**Lim2 (Lens fiber membrane intrinsic protein), Mus musculus**

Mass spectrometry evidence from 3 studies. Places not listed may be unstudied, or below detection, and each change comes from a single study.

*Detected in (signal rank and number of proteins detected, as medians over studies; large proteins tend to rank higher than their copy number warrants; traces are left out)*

• lens [no. 400 of 3100 (2 studies, 220 to 560)]
• lens fiber cells [no. 1100 of 2300 (1 study)]

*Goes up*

• postnatal day 1 vs embryonic day 15.5, wild type [whole lenses of postnatal day 1 C57BL/6J mice vs whole lenses of embryonic day 15.5 C57BL/6J mice]: 2.1× (n=3)

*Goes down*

• K6W-Ub transgenic vs wild type, at postnatal day 1 [whole lenses of postnatal day 1 C57BL/6J mice]: 2× (n=3)